Os11g0472000 Zinc finger CCCH domain-containing protein 63, Oryza sativa

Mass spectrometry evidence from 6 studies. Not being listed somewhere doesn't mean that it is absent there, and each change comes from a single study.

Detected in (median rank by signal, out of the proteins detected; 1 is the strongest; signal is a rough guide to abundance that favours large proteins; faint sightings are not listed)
- leaf [#1400 of 6200 (5 studies, 890 to 5000)]
- leaf (Oryza sativa with Magnaporthe oryzae) [#1100 of 2300 (1 study)]
- seed [#2300 of 6000 (1 study)]

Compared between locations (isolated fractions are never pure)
- seed vs leaf, in Oryza sativa: 4.2-fold higher (n=3)